APZ42_028279 – Laminin subunit beta-1 in Daphnia magna

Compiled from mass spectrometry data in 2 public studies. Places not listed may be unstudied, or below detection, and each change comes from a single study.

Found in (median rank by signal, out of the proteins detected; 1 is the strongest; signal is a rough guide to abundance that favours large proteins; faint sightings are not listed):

- whole organism | no. 150 of 2300 (1 study)
- whole body | no. 550 of 4400 (1 study)
- gut | no. 1800 of 5000 (1 study)